## Replication protein A subunit (RHTO_03038) in Rhodotorula toruloides [M7X5F0]

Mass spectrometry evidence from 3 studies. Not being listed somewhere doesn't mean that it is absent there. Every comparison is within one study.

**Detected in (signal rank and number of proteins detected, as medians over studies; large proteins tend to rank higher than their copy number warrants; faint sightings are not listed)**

- cultured cells  rank 970 of 2800 (3 studies, 590 to 1100)

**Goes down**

- 120 h stationary phase vs 48 h exponential phase, in Rhodotorula toruloides cells grown on xylose in batch bioreactors: 1.8x (n=3)
- 168 h late stationary phase vs 48 h exponential phase, in Rhodotorula toruloides cells grown on xylose in batch bioreactors: 1.9x (n=3)